== Heart mitochondria from Bdh1 knockout versus wild-type mice under intermittent time-restricted feeding ==

Heart mitochondria were compared between mice lacking BDH1 in heart and skeletal muscle and wild-type mice, with both groups on an intermittent time-restricted feeding schedule. Restricted feeding with periods of fasting raises ketone bodies, which BDH1 helps the heart oxidize.

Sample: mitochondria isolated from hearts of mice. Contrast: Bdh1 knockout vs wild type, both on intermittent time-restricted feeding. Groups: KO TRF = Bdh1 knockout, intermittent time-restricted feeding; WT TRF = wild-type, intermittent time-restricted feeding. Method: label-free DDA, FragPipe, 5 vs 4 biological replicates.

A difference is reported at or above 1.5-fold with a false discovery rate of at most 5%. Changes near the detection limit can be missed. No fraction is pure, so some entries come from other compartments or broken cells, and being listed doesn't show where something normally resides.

Of 826 proteins tested, none was higher and 1 lower in “KO TRF” than in “WT TRF”.

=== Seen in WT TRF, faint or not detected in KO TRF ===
symbol,accession,description,replicates_detected
Bdh1,Q80XN0,"D-beta-hydroxybutyrate dehydrogenase, mitochondrial",4/4

BDH1 is not detected in the knockout, confirming the deletion.